## Mus musculus Small integral membrane protein 20 (Smim20)

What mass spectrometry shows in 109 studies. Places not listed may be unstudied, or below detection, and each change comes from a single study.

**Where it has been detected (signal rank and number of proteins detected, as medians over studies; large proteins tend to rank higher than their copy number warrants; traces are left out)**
  left ventricle	#1300 of 4900 (4 studies, 550 to 2300)
  brown adipose tissue	#1400 of 5300 (4 studies, 920 to 2400)
  heart	#1200 of 4200 (23 studies, middle half 990 to 1600)
  mini-oocytes	#1500 of 6000 (1 study)
  astrocytes	#1600 of 6200 (1 study)
  full-grown oocytes	#1500 of 4200 (1 study)
  right ventricle	#1600 of 4900 (3 studies, 1100 to 1700)
  soleus muscle	#1600 of 4700 (2 studies, 1400 to 1900)
  intestine	#2300 of 7800 (2 studies, 1800 to 2800)
  cardiac outflow tract	#2100 of 6200 (1 study)
  intestinal epithelial cells	#2300 of 7300 (1 study)
  gastrocnemius muscle	#1700 of 3800 (4 studies, 660 to 2600)
  adipose tissue	#2200 of 6500 (1 study)
  cardiomyocytes	#2100 of 5500 (1 study)
  kidney	#2200 of 6200 (6 studies, 490 to 3200)
  skeletal muscle	#1900 of 3800 (5 studies, 1100 to 2300)
  hepatocytes	#2300 of 5300 (2 studies, 1900 to 2700)
  heart left ventricle	#2300 of 4600 (2 studies, 1800 to 2700)
  embryonic stem cells	#2500 of 5500 (4 studies, 1500 to 3300)
  hypothalamus	#2900 of 7100 (2 studies, 2300 to 3400)
  brain	#3000 of 7100 (8 studies, middle half 2400 to 3300)
  liver	#2700 of 5800 (18 studies, middle half 2400 to 3200)
  large intestine	#3200 of 7300 (1 study)
  pluripotent stem cells	#3200 of 7000 (1 study)
  kidney tubules	#3000 of 6100 (2 studies, 2800 to 3200)
  colon	#3600 of 8800 (3 studies, 2900 to 4300)
  right atrium	#2900 of 5500 (2 studies, 2800 to 2900)
  CD8 T cells	#3200 of 6900 (3 studies, 2600 to 4700)
  cortex	#3200 of 6700 (1 study)
  left atrium	#3000 of 5300 (2 studies)
  brain endothelial cells	#3600 of 7200 (1 study)
  hippocampus	#3600 of 6500 (5 studies, 2600 to 5100)
  bone marrow inflammatory monocytes	#3600 of 6700 (1 study)
  mammary xenograft tumor (Homo sapiens with Mus musculus)	#4000 of 8100 (1 study)
  lung adenocarcinoma cells	#3400 of 5500 (1 study)
  spleen	#4100 of 8100 (4 studies, 2500 to 4700)
  lung	#4200 of 8200 (4 studies, 2900 to 5800)
  stomach	#4100 of 7700 (3 studies, 3700 to 5200)
  subcutaneous white adipose tissue	#3900 of 7100 (2 studies, 3900 to 4000)
  BV-2 cells	#4300 of 8100 (1 study)
  ovary	#4200 of 7900 (1 study)
  gonadal adipose tissue	#4000 of 6400 (1 study)
  pancreatic cancer cells	#4300 of 7100 (1 study)
  forearm bone	#4100 of 6400 (1 study)
  hippocampal graft (Homo sapiens with Mus musculus)	#4500 of 7600 (1 study)
  microglia	#4700 of 8000 (2 studies, 4300 to 5100)
  femur	#4200 of 6200 (1 study)
  striatum	#4900 of 7800 (3 studies, 3800 to 6000)
  MIN6 cells	#5100 of 8300 (1 study)
  subcutaneous adipose tissue	#5400 of 8700 (1 study)
  gonadal white adipocytes	#5100 of 7600 (1 study)
  visceral adipose tissue	#5600 of 8700 (1 study)
  embryonic fibroblasts	#6300 of 9000 (1 study)

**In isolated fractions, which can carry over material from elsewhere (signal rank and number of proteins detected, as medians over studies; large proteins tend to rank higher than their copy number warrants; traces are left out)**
  heart, membranes	#670 of 2700 (1 study)

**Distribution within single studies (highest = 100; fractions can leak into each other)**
  right ventricle 100, left ventricle 42, right atrium 31, left atrium 28
  BV-2 cells 100, microglia 12
  heart 100, kidney 48, skeletal muscle 44, brain 35, down to bone marrow 14
  fractions of 4T1 cells: blebbisomes 100, 2800 g pellet 16, small extracellular vesicles 9, large extracellular vesicles 8

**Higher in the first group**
  B cells purified from lymph nodes of adult C57BL/6 mice; anti-IgM + anti-CD40 (40 h) vs naive: quantified only in IgM + CD40 (n=3)
  membrane fraction of bone marrow cells from INR leukemic mice co-cultured with bone marrow endothelial cells; Compound 27 Elovl1 inhibitor (7 days) vs vehicle: 1.8× (n=3)
  ultrapure mitochondria isolated from hearts of 11-week-old mice; Ssbp1 knockout vs control: 2× (n=5)
  ultrapure mitochondria isolated from hearts of 17-week-old mice; Ssbp1 knockout vs control: 1.4× (n=5)
  kidney of C57BL/6J mice; 4 weeks vs 1 week of age: 1.9× (n=10)
  liver tissue of adult male C57BL/6N mice on a chow diet; IMT vs vehicle, both on a chow diet: 1.7× (n=3)
  liver tissue of adult male C57BL/6N mice on a high-fat diet; IMT vs vehicle, both on a high-fat diet: 1.7× (n=3)
  ultrapure mitochondria isolated from liver of adult male C57BL/6N mice on a chow diet; IMT vs vehicle, both on a chow diet: 1.5× (n=3)
  ultrapure mitochondria isolated from liver of adult male C57BL/6N mice on a high-fat diet; IMT vs vehicle, both on a high-fat diet: 1.8× (n=3)
  right ventricle of adult mice; chronic hypoxia vs standard chow diet (normoxia): 3.5× (n=4)
  subcutaneous white adipose tissue of male C57BL/6J mice; cold (5 °C) vs thermoneutral (30 °C), 3 weeks: 3.5× (n=5)

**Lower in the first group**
  brown adipose tissue of adult mice; germline Ucp1 knockout vs wild type: 1.4× (n=8)
  primary CD4+ T cells from mice transduced with a Foxk1 vector vs primary CD4+ T cells from mice transduced with an empty vector; FOXK1 overexpression vs empty vector, both activated with CD3/CD28 for 48 h: 1.9× (n=4)
  CD8+ T cells from wild-type mice; CD3/CD28 stimulation for 48 h vs not stimulated, Foxk1 knockout: 2.3× (n=4)
  in vitro activated cytotoxic T lymphocytes from mouse, maintained in IL-2; Usp30 knockout vs wild type, both restimulated with anti-CD3 for 4.5 h plus cycloheximide: 3.6× (n=4)
  gastrocnemius muscle of adult male mice; COX10 knockout vs wild type: 2.5× (n=3)
  heart tissue of mice; heterozygous Chchd10 mutant knock-in vs wild type: 1.9× (n=4)
  hearts of mice; AAV wild-type Rbm20 vs PBS, in wild-type mice: 1.3× (n=4)
  kidney of adult male C57Bl6 mice; 30% caloric restriction vs ad libitum feeding, both with vehicle: quantified only in ad libitum (n=5)
  primary hepatocytes isolated from liver of adult male C57BL/6NTac mice and 2D-cultured vs liver of adult male C57BL/6NTac mice; 24 h 2D culture of primary hepatocytes vs whole liver: 1.7× (n=8)
  murine T cells; IRE1 knockout vs wild type: 1.5× (n=3)

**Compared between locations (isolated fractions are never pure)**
  Mus musculus mitochondria; heart vs brown adipose tissue: 1.5× higher (n=5)
  Mus musculus mitochondria; liver vs heart: 5.5× lower (n=5)
  heart tissue of mice; right atrium vs right ventricle: 2.7× lower (n=3)